Homo sapiens TMEM68 DGAT1/2-independent enzyme synthesizing storage lipids

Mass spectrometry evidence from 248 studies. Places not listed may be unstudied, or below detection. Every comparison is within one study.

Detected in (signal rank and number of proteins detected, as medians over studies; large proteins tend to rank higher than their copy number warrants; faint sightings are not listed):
  iPSC-derived dopaminergic neurons  #830 of 8800 (1 study)
  pelvis bone marrow  #700 of 5500 (1 study)
  vertebra bone marrow  #840 of 5400 (1 study)
  NCI-H660 cells  #1200 of 9500 (1 study)
  COR-L24 cells  #1500 of 8500 (1 study)
  vertebra  #1500 of 5700 (1 study)
  temporal artery  #1500 of 4200 (1 study)
  occipital artery  #1600 of 4200 (1 study)
  iPSC-derived macrophages  #2300 of 9100 (1 study)
  diffuse intrinsic pontine glioma cells  #1300 of 2600 (1 study)
  skull  #1800 of 5100 (1 study)
  double-positive cells  #2100 of 5800 (1 study)
  neurons  #2200 of 5800 (1 study)
  pancreatic cancer cells  #2300 of 5900 (2 studies, 770 to 3800)
  colorectal cancer organoids  #2500 of 6200 (1 study)
  intestinal organoid monolayers (Homo sapiens with microbial community)  #2500 of 6300 (1 study)
  brain  #2300 of 5500 (2 studies, 1500 to 3100)
  NUGC-4 cells  #1500 of 2300 (1 study)
  OVCAR-8 cells  #2500 of 6000 (1 study)
  limbal epithelial stem cells  #2000 of 4100 (1 study)
  brain organoids (Homo sapiens with Oropouche virus)  #2300 of 5200 (1 study)
  iPSC-derived astrocytes  #2800 of 6900 (3 studies, 2400 to 4400)
  patient-derived tumoroids  #2700 of 6600 (1 study)
  bile duct  #2300 of 4600 (1 study)
  prostate cancer cells  #3400 of 9600 (1 study)
  differentiated neural progenitor cells  #2600 of 5900 (1 study)
  cerebral cortex  #2700 of 6100 (2 studies, 1100 to 4300)
  iPSC-derived cardiomyocytes  #3700 of 11000 (1 study)
  skin tumor  #2900 of 6500 (1 study)
  Merkel cell carcinoma xenograft tumor (Homo sapiens with Mus musculus)  #3700 of 11000 (1 study)
  organotypic epidermis  #2900 of 6700 (1 study)
  A673 cells  #2900 of 6300 (1 study)
  D283 Med cells  #3600 of 9600 (1 study)
  prostate cancer organoids  #3100 of 7100 (1 study)
  EGI-1 cells  #2800 of 5800 (1 study)
  breast  #3200 of 7300 (1 study)
  adrenal gland  #3000 of 6300 (1 study)
  Ramos cells  #3200 of 6800 (1 study)
  TT cells  #3500 of 8100 (1 study)
  medulloblastoma tumor  #3500 of 8300 (1 study)
  pancreatic islets  #3200 of 6900 (1 study)
  colorectal tumor  #3500 of 8000 (2 studies, 3200 to 3800)
  urothelial tumoroids  #2400 of 3800 (1 study)
  induced hepatocytes  #3000 of 5900 (1 study)
  CD4+ T cells  #3500 of 7700 (1 study)
  HMy2.C1R cells  #3500 of 7700 (1 study)
  iPSC-derived cortical neurons  #3000 of 5500 (2 studies, 2600 to 3400)
  pancreas  #3000 of 5500 (2 studies, 2400 to 3500)
  HEK293T cells  #3600 of 7800 (5 studies, 2200 to 6900)
  AML cells  #3300 of 6600 (1 study)
  iPSC-derived neural cells  #3700 of 8300 (1 study)
  PeTa cells  #2500 of 3700 (1 study)
  WaGa cells (Homo sapiens with Merkel cell polyomavirus)  #2700 of 4200 (1 study)
  VCaP cells  #3300 of 6300 (2 studies, 2900 to 3700)
  cerebral organoids  #3600 of 7500 (3 studies, 2200 to 4500)
  SU.86.86 cells  #3700 of 7900 (1 study)
  glioma stem cells  #3600 of 7000 (3 studies, 2300 to 6800)
  iPSC-derived neuronal cells  #3700 of 7600 (1 study)
  articular chondrocytes  #3600 of 7200 (1 study)
  22Rv1 cells  #3500 of 6700 (3 studies, 3300 to 4800)
  anterior lens capsule  #3200 of 5500 (1 study)
  RKO cells  #3700 of 7300 (1 study)
  cultured cancer cells  #3900 of 8300 (1 study)
  MKL-1 cells (Homo sapiens with Merkel cell polyomavirus)  #2700 of 3900 (1 study)
  cultured adipocytes  #3400 of 6000 (1 study)
  Capan-2 cells  #3100 of 4900 (1 study)
  medulloblastoma  #3800 of 7700 (2 studies, 3400 to 4200)
  H441 cells  #3800 of 7700 (2 studies, 3200 to 4500)
  breast tumor  #3300 of 5700 (2 studies, 1900 to 4700)
  THP-1 cells  #3200 of 5400 (2 studies, 2800 to 3700)
  jejunal enterocytes  #3400 of 6200 (1 study)
  LP-1 cells  #4000 of 8100 (1 study)
  MEL202 R625G-DEG cells  #3900 of 7900 (1 study)
  liver  #3200 of 5100 (2 studies, 2500 to 3900)
  Caco-2 cells  #3800 of 7100 (2 studies, 2900 to 4600)
  skin organoid epidermis  #3800 of 7100 (1 study)
  neural progenitor cells  #3700 of 6700 (2 studies, 2500 to 4900)
  cortical organoids  #3300 of 5500 (2 studies, 3300 to 3400)
  retinal pigment epithelium  #3800 of 7100 (1 study)
  jejunal mucosa  #3600 of 6400 (1 study)
  primary hepatocytes  #3400 of 5400 (2 studies, 3300 to 3400)
  ovarian tumor  #4300 of 8900 (1 study)
  jejunal enteroids  #3800 of 6700 (1 study)
  telencephalic organoids  #3600 of 5900 (1 study)
  KYSE-270 cells  #4300 of 8300 (1 study)
  hESC-derived organoids  #4000 of 7200 (1 study)
  T47D cells  #3800 of 6400 (2 studies, 3500 to 4200)
  craniopharyngioma  #3500 of 5300 (1 study)
  SW1463 cells  #4500 of 8600 (1 study)
  microglia  #4100 of 7200 (1 study)
  proximal tubular epithelial cells  #3900 of 6400 (1 study)
  OPM-2 cells  #4400 of 8100 (1 study)
  exocrine pancreas  #4100 of 6700 (1 study)
  DKFZ-BT66 cells  #3800 of 5700 (1 study)
  MV4-11 cells  #4300 of 7400 (3 studies, 4000 to 5100)
  BE(2)-C cells  #4300 of 7400 (1 study)
  MRC-5 cells  #3800 of 5900 (1 study)
  NCI-H1568 cells  #4200 of 7200 (1 study)
  enteroids  #4000 of 6300 (1 study)
  GP2d cells  #4100 of 6700 (1 study)
  induced neurons  #4400 of 7600 (3 studies, 2700 to 5600)
  THP-1 macrophages (Homo sapiens with Vaccinia virus)  #4300 of 7200 (1 study)
  astrocytes  #3800 of 5600 (1 study)
  Calu-3 cells (Homo sapiens with Severe acute respiratory syndrome coronavirus 2)  #4400 of 7500 (2 studies, 4000 to 4700)
  THP-1 macrophages  #4000 of 6300 (2 studies, 3500 to 4500)
  left ventricle  #4100 of 6700 (2 studies, 3300 to 5000)
  white matter  #4200 of 6900 (1 study)
  LNCaP cells  #4100 of 6600 (3 studies, 3600 to 4200)
  MIA PaCa-2 cells  #4500 of 7700 (2 studies, 4000 to 4900)
  astrocytes (Homo sapiens with Human immunodeficiency virus 1 with Severe acute respiratory syndrome coronavirus 2)  #3800 of 5600 (1 study)
  Calu-3 cells  #4400 of 7400 (2 studies, 4000 to 4800)
  astrocytes (Homo sapiens with Severe acute respiratory syndrome coronavirus 2)  #3800 of 5600 (1 study)
  IMR-90 cells  #4400 of 7500 (1 study)
  NB1 cells  #4700 of 8300 (2 studies, 4100 to 5300)
  glioblastoma  #4700 of 8300 (2 studies, 2600 to 6700)
  MEG-01 cells  #4400 of 7400 (1 study)
  MRC-5 cells (Homo sapiens with Simian adenovirus Y25 with Severe acute respiratory syndrome coronavirus 2)  #4000 of 5900 (1 study)
  AsPC-1 cells  #4300 of 6700 (1 study)
  ME-1 cells  #4000 of 5800 (1 study)
  cholangiocytes  #4500 of 7500 (1 study)
  dermal fibroblasts  #4000 of 5700 (1 study)
  Jurkat cells  #4700 of 8000 (4 studies, 4000 to 5300)
  iPSC-derived neurons  #4800 of 8100 (3 studies, 3400 to 5400)
  Caco-2 cells (Homo sapiens with Severe acute respiratory syndrome coronavirus 2)  #4600 of 7400 (1 study)
  HT-29 cells  #4800 of 8300 (4 studies, 2200 to 5800)
  MDA-MB-231 cells  #5100 of 9400 (3 studies, 4900 to 5400)
  gastric cancer cell lines  #4600 of 7500 (1 study)
  SH-SY5Y cells  #4900 of 8400 (5 studies, 3900 to 5600)
  U2OS cells  #5200 of 9300 (2 studies, 4100 to 6300)
  kidney  #4300 of 6400 (1 study)
  thoracic aorta  #4500 of 6800 (1 study)
  umbilical vein endothelial cells  #4400 of 6500 (1 study)
  HepG2 cells  #4900 of 8000 (4 studies, 4500 to 5600)
  HCT116 cells  #4700 of 7400 (5 studies, 3900 to 4800)
  N/TERT-1 keratinocytes  #4600 of 6900 (1 study)
  BT-549 cells  #4600 of 7000 (1 study)
  HAP1 cells  #4700 of 7100 (3 studies, 2700 to 5500)
  MCF10A cells  #4800 of 7400 (3 studies, 4500 to 4900)
  SEM cells  #5000 of 8100 (1 study)
  HT-1080 cells  #5200 of 8500 (2 studies, 5000 to 5300)
  K562 cells  #4900 of 7600 (8 studies, middle half 3600 to 5400)
  SK-MEL-28 cells  #5800 of 11000 (1 study)
  HEK293 cells  #4900 of 7500 (7 studies, 4400 to 5500)
  A549 cells  #4800 of 7200 (3 studies, 3200 to 6700)
  trophectoderm-like cells  #5300 of 8600 (1 study)
  PANC-1 cells  #5100 of 8200 (2 studies, 4700 to 5600)
  pancreatic tumor  #5000 of 7600 (1 study)
  blood outgrowth endothelial cells  #5300 of 8300 (1 study)
  PC-3 cells  #5500 of 9000 (1 study)
  MCF-7 cells  #4900 of 7300 (6 studies, 1500 to 5500)
  NALM-6 cells  #5200 of 8100 (1 study)
  LS180 cells  #6000 of 11000 (1 study)
  colon organoids  #5100 of 7400 (1 study)
  osteoblasts  #4900 of 7100 (1 study)
  BT-20 cells  #5300 of 8100 (1 study)
  endothelial colony forming cells  #5400 of 8300 (1 study)
  SK-N-BE(2) cells  #5100 of 7600 (1 study)
  HEK293 Flp-In cells  #5400 of 8400 (1 study)
  melanoma  #5100 of 7300 (1 study)
  LS1034 cells  #5300 of 7900 (1 study)
  lymphoma cell lines  #5700 of 9100 (1 study)
  induced pluripotent stem cells  #5400 of 8100 (3 studies, 4000 to 6400)
  Flp-In T-REx 293 cells  #5500 of 8300 (1 study)
  DLD-1 cells  #5500 of 8100 (2 studies, 4500 to 6500)
  A549 cells (Homo sapiens with Influenza A virus)  #5600 of 8600 (1 study)
  liver endothelial cells  #5700 of 8400 (1 study)
  LPS141 cells  #5600 of 8200 (1 study)
  NCI-H929 cells  #5800 of 8500 (1 study)
  kidney tubular epithelial cells  #6000 of 9200 (1 study)
  ARPE-19 cells  #5800 of 8300 (1 study)
  Huh7 cells  #6300 of 9800 (3 studies, 3900 to 7000)
  T-REx-293 cells  #6100 of 8900 (1 study)
  lung endothelial cells  #5900 of 8500 (1 study)
  brain endothelial cells  #5900 of 8500 (1 study)
  lung  #6500 of 9800 (2 studies, 5800 to 7100)
  1321N1 cells  #7400 of 11000 (1 study)

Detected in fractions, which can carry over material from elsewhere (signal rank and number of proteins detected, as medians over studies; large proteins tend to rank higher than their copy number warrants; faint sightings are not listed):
  retina, RIPA buffer extract  #990 of 4600 (1 study)
  retinal pigment epithelium, mitochondria-enriched fraction  #1000 of 4100 (1 study)

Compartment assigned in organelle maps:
  endoplasmic reticulum  HEK293 cells, SGBS adipocytes, iNeurons, A549 cells
  endoplasmic reticulum, including peroxisome  HCC827 cells

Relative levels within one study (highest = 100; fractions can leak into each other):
  HCC2157 cells 100, HCC1599 cells 72, SUM185PE cells 61, BT-549 cells 59, down to MDA-MB-468 cells 46
  COR-L24 cells 100, TT cells 30, SU.86.86 cells 25, KYSE-270 cells 16
  SNU-182 cells 100, Huh7 cells 68, HuH-1 cells 50, HuH-6 cells 48, down to HLF cells 13
  SNU-182 cells 100, Huh7 cells 68, HuH-1 cells 50, Huh-6 cells 48, down to HLF cells 13

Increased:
  riboflavin-deficient vs 1 µM riboflavin medium, 144 h, in human A375 melanoma cells: 1.7-fold (n=5)
  bleomycin (60 ug/mL, 72 h) vs DMSO control, in human A549 lung adenocarcinoma cells: 2.1-fold (n=5)
  cisplatin vs dimethylformamide vehicle, in human A549 lung carcinoma cells: 2.1-fold (n=5)
  adrenocortical tumour vs normal adrenal tissue, in adrenal gland tissue from children: 1.7-fold (n=32)
  day 25 vs day 0 of differentiation, in human cerebral organoids derived from stem cells: 1.6-fold (n=4)
  day 43 vs day 0 of differentiation, in human cerebral organoids derived from stem cells: 1.4-fold (n=4)
  day 70 vs day 0 of differentiation, in human cerebral organoids derived from stem cells: 1.7-fold (n=4)
  day 120 vs day 0 of differentiation, in human cerebral organoids derived from stem cells: 1.5-fold (n=4)
  Torin plus ATR inhibitor vs Torin alone, in cultured human cells (FamC set): 1.5-fold (n=4)
  embryoid body differentiation vs undifferentiated stem cells, in embryoid bodies differentiated from human H9 embryonic stem cells vs human H9 embryonic stem cells: 1.3-fold (n=3)
  YRDC knockdown vs control knockdown, both in high threonine medium, in human GSC456 glioblastoma stem cells: 1.6-fold (n=4)
  PFN1 overexpression vs empty vector, in human NCI-H1299 lung adenocarcinoma cells: 2.6-fold (n=3)
  hypoxia (1% O2, 1 week) vs normoxia (21% O2), in human HEK293 wild-type cells: 1.7-fold (n=3)
  chronic heat stress 39 °C for 1 day vs 37 °C, Hsp90α knockout, in human HEK293T cells: 2-fold (n=3)
  chronic heat stress 39 °C for 4 days vs 37 °C, Hsp90α knockout, in human HEK293T cells: 1.7-fold (n=3)
  narciclasine (24 h) vs DMSO, in human HMC3 microglial cells: 1.5-fold (n=3)
  PHD2 and GSTP1 double knockout vs control, in human HT29 colorectal cancer cells: 1.9-fold (n=3)
  replicative senescent vs proliferative, both ATP-supplemented, in NP-40-insoluble fraction of human IMR90 lung fibroblasts: 2.2-fold (n=4)
  Inflachromene (5 days) vs untreated, in proliferative early-passage human IMR90 lung fibroblasts: 1.9-fold (n=3)
  induced hepatocytes vs iPSCs, both control, in induced hepatocytes differentiated from human iPSCs in culture vs human induced pluripotent stem cells: 2.4-fold (n=5)
  day 2 vs day 0 of neuronal differentiation, in H9 human embryonic stem cells differentiating into induced neurons by NGN2 induction: 1.4-fold (n=2)
  day 4 vs day 0 of neuronal differentiation, in H9 human embryonic stem cells differentiating into induced neurons by NGN2 induction: 2.2-fold (n=2)
  day 6 vs day 0 of neuronal differentiation, in H9 human embryonic stem cells differentiating into induced neurons by NGN2 induction: 2.5-fold (n=2)
  day 8 vs day 0 of neuronal differentiation, in H9 human embryonic stem cells differentiating into induced neurons by NGN2 induction: 2.6-fold (n=2); this study has 4 more such comparisons
  ATG12 knockout vs wild type, in human H9 embryonic stem cell-derived induced neurons at day 20 of differentiation: 1.5-fold (n=4)
  day 7 of neuronal induction vs undifferentiated iPSCs, in human iPSC-derived cells carrying doxycycline-inducible NGN2, cultured feeder-free: 2.5-fold (n=3)
  day 14 of neuronal induction vs undifferentiated iPSCs, in human iPSC-derived cells carrying doxycycline-inducible NGN2, cultured feeder-free: 3.2-fold (n=3)
  day 17 of differentiation vs day 0, in human induced pluripotent stem cells differentiated into keratinocytes in culture: 2-fold (n=5)
  day 7 of neuronal differentiation vs undifferentiated iPSCs, in human KOLF2.1J iPSCs differentiated into neurons in culture: 1.8-fold (n=5)
  day 10 of neuronal differentiation vs undifferentiated iPSCs, in human KOLF2.1J iPSCs differentiated into neurons in culture: 1.7-fold (n=5)
  day 14 of neuronal differentiation vs undifferentiated iPSCs, in human KOLF2.1J iPSCs differentiated into neurons in culture: 1.7-fold (n=5)
  day 21 of neuronal differentiation vs undifferentiated iPSCs, in human KOLF2.1J iPSCs differentiated into neurons in culture: 1.6-fold (n=5)
  day 4 of differentiation vs day 0 iPSCs, in human Ff-I01 iPSCs differentiated into hepatocyte-like cells in 2D culture: 2.7-fold (n=2)
  day 7 of differentiation vs day 0 iPSCs, in human Ff-I01 iPSCs differentiated into hepatocyte-like cells in 2D culture: 4.6-fold (n=3)
  day 9 of differentiation vs day 0 iPSCs, in human Ff-I01 iPSCs differentiated into hepatocyte-like cells in 2D culture: 3.9-fold (n=3)
  day 11 of differentiation vs day 0 iPSCs, in human Ff-I01 iPSCs differentiated into hepatocyte-like cells in 2D culture: 4-fold (n=3); this study has 3 more such comparisons
  hepatocellular carcinoma tumor vs adjacent non-tumor tissue, in liver tissue from patients with hepatocellular carcinoma: 2-fold (n=124)
  CL1-5 cell line vs CL1-0 cell line, in membrane proteins from human lung adenocarcinoma cell lines: 2-fold (n=3)
  radioresistant OE33R vs parental radiosensitive OE33P, in human OE33 oesophageal adenocarcinoma cells: 1.7-fold (n=4)
  PRLX-93936 (500 nM, 10 h) vs DMSO, in human PANC-1 pancreatic cancer cells: 1.9-fold (n=3)
  500 nM brequinar (7 days) vs DMSO, in human PaTu-8902 pancreatic cancer cells: 1.6-fold (n=3)
  5 uM brequinar (7 days) vs DMSO, in human PaTu-8902 pancreatic cancer cells: 1.5-fold (n=3)
  day 18 vs day 0 of neuronal induction, 2D culture, in human ReNcell neural stem cells differentiated into neurons: 2.2-fold (n=2)
  day 8 vs day 0 of neuronal induction, 3D culture, in human ReNcell neural stem cells differentiated into neurons: 1.7-fold (n=2)
  day 18 vs day 0 of neuronal induction, 3D culture, in human ReNcell neural stem cells differentiated into neurons: 2.4-fold (n=2)
  10 µM TBBPA vs DMSO (8 days), in in vitro differentiated human SGBS adipocytes: 1.7-fold (n=4)
  differentiation for 10 days vs undifferentiated, wild type, in human SH-SY5Y neuroblastoma cells: 2.3-fold (n=3)
  500 nM decitabine vs untreated, in human SKOV3-IP1 ovarian cancer cells: 2.1-fold (n=3)
  DOT1L inhibitor plus EZH2 inhibitor vs DMSO, in human SU-DHL-6 diffuse large B cell lymphoma cells: 1.6-fold (n=4)
  PMA-differentiated M0 macrophages vs undifferentiated THP-1 monocytes, in PMA-differentiated human THP-1 macrophages vs human THP-1 cells: 1.9-fold (n=3)

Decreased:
  ITM2B knockdown vs control, in migrasomes purified from human 786-O renal carcinoma cells: 1.9-fold (n=3)
  invasive carcinoma vs FOXJ1-negative epithelium, in laser-microdissected epithelial cells from human fallopian tube lesions and high-grade serous carcinoma: 1.7-fold (n=6)
  5 µM FRB44 vs untreated, in patient-derived GNS166 glioma stem cells cultured as adherent neural stem cell cultures: 1.6-fold (n=4)
  25 µM mitragynine (24 h) vs DMSO vehicle, in human HT-29 colorectal adenocarcinoma cells: 2.3-fold (n=5)
  50 µM mitragynine (24 h) vs DMSO vehicle, in human HT-29 colorectal adenocarcinoma cells: 2-fold (n=5)
  Zika virus infection vs mock, in empty-vector control cells, in human Huh7.5 hepatoma cells transduced with lentivirus: 2.4-fold (n=4)
  LNCaP prostate cancer cells vs benign RWPE-1 cells, both in MEM, in human LNCaP prostate cancer cells vs human RWPE-1 benign prostate epithelial cells: 1.5-fold (n=3)
  PC3 prostate cancer cells vs benign RWPE-1 cells, both in MEM, in human PC3 prostate cancer cells vs human RWPE-1 benign prostate epithelial cells: 2.6-fold (n=3)
  48 h after enzymatic dissociation vs undissociated monolayer, in human induced pluripotent stem cell-derived retinal pigment epithelium monolayers: 1.3-fold (n=3)
  reconditioning with whole blood vs decellularized, in tissue-engineered human veins: 1.5-fold (n=15)

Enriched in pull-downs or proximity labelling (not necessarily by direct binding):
  x-alk-IAA probe with UV vs without UV, in neutravidin pull-downs of clicked probe-labeled proteins from human epithelial cancer cells: quantified only in x-alk-IAA UV (n=4)
  OB-b3 probe (1 µM) vs null probe (20 µM), in biotin-azide Neutravidin pull-downs of photo-crosslinked probe-labelled proteins from human SJSA-1 cells: quantified only in OB-b3 probe (n=4)
  PP-2 probe (5 µM) vs null probe (20 µM), in biotin-azide Neutravidin pull-downs of photo-crosslinked probe-labelled proteins from human SJSA-1 cells: quantified only in PP-2 probe (n=4)

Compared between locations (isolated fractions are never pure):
  density fraction 4 (endo-lysosomal-enriched EVs) vs fraction 1 (plasma membrane-enriched EVs), in extracellular vesicles isolated by density gradient from postmortem brain tissue of individuals with Alzheimer's disease: 2.5-fold higher (n=8)
  membrane/organelle fraction vs cytosol, resting cells, in Homo sapiens CD4+ T cells: 3-fold higher (n=3)
  isolated cerebral vessels vs bulk cortical tissue, in cortical brain tissue of healthy adult humans: 3.7-fold higher (n=4)
  FOXJ1-positive vs FOXJ1-negative epithelium, in laser-microdissected epithelial cells from human fallopian tube lesions and high-grade serous carcinoma: 1.8-fold higher (n=25)
  islets vs exocrine tissue, non-pregnant, in Homo sapiens: 1.5-fold higher (n=6)